# TNF receptor complex I captured with biotinylated TNF from human melanoma cells (LUBAC series)

Control-guide human melanoma cells were stimulated with biotinylated TNF, and receptor-bound complexes were pulled down with streptavidin beads. Pull-downs from cells given unlabeled TNF serve as the background control. Proteins enriched over this control belong to the TNFR1 signalling complex, in which ubiquitin ligases such as LUBAC (RNF31, RBCK1, SHARPIN) build the scaffold that recruits IKK kinases.

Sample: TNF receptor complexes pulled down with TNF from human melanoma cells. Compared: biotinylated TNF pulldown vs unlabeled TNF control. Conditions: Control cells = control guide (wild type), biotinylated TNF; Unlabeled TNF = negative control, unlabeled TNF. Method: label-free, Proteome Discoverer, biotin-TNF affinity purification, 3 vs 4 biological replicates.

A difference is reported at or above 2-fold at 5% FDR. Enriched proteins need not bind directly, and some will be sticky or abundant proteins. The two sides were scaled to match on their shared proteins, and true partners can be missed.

Of 3589 proteins tested, 30 were enriched.

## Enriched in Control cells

| gene | accession | name | factor |
| --- | --- | --- | --- |
| SPATA2 | Q9UM82 | Spermatogenesis-associated protein 2 | 230-fold |
| TNFRSF1A | P19438 | Tumor necrosis factor receptor superfamily member 1A | 170-fold |
| TRADD | Q15628 | Tumor necrosis factor receptor type 1-associated DEATH domain protein | 160-fold |
| UBB | P0CG47 | Polyubiquitin-B | 81-fold |
| TNFAIP3 | P21580 | Tumor necrosis factor alpha-induced protein 3 | 81-fold |
| CHUK | O15111 | Inhibitor of nuclear factor kappa-B kinase subunit alpha | 51-fold |
| NKTR | P30414 | NK-tumor recognition protein | 51-fold |
| CALCOCO2 | Q13137 | Calcium-binding and coiled-coil domain-containing protein 2 | 49-fold |
| SHARPIN | Q9H0F6 | Sharpin | 46-fold |
| RIPK1 | Q13546 | Receptor-interacting serine/threonine-protein kinase 1 | 43-fold |
| TRAF2 | Q12933 | TNF receptor-associated factor 2 | 35-fold |
| TNIP1 | Q15025 | TNFAIP3-interacting protein 1 | 32-fold |
| HTRA2 | O43464 | Serine protease HTRA2, mitochondrial | 21-fold |
| IKBKE | Q14164 | Inhibitor of nuclear factor kappa-B kinase subunit epsilon | 21-fold |
| MIB2 | Q96AX9 | E3 ubiquitin-protein ligase MIB2 | 20-fold |
| TANK | Q92844 | TRAF family member-associated NF-kappa-B activator | 20-fold |
| MAP3K7 | O43318 | Mitogen-activated protein kinase kinase kinase 7 | 19-fold |
| BIRC2 | Q13490 | Baculoviral IAP repeat-containing protein 2 | 18-fold |
| CYLD | Q9NQC7 | Ubiquitin carboxyl-terminal hydrolase CYLD | 13-fold |
| TBK1 | Q9UHD2 | Serine/threonine-protein kinase TBK1 | 13-fold |
| RNF31 | Q96EP0 | E3 ubiquitin-protein ligase RNF31 | 12-fold |
| UBASH3B | Q8TF42 | Ubiquitin-associated and SH3 domain-containing protein B | 11-fold |
| RABGEF1 | Q9UJ41 | Rab5 GDP/GTP exchange factor | 11-fold |
| OPTN | Q96CV9 | Optineurin | 10-fold |
| AZI2 | Q9H6S1 | 5-azacytidine-induced protein 2 | 9.9-fold |
| IKBKB | O14920 | Inhibitor of nuclear factor kappa-B kinase subunit beta | 9.9-fold |
| TAX1BP1 | Q86VP1 | Tax1-binding protein 1 | 7.6-fold |
| TRAF3 | Q13114 | TNF receptor-associated factor 3 | 4.9-fold |
| IKBKG | Q9Y6K9 | NF-kappa-B essential modulator | 4.1-fold |
| TAB2 | Q9NYJ8 | TGF-beta-activated kinase 1 and MAP3K7-binding protein 2 | 3.9-fold |

The enriched proteins include TNFRSF1A, TRADD, RIPK1, TRAF2 and cIAP1, the LUBAC subunits RNF31 and SHARPIN, and the CYLD–SPATA2 deubiquitinase module. Both canonical IKKs (CHUK, IKBKB) and non-canonical IKKs (TBK1, IKBKE) are enriched, along with the TBK1 adaptors TANK, AZI2 and optineurin and the autophagy receptors CALCOCO2 and TAX1BP1. TNF is largely the recombinant bait used for capture.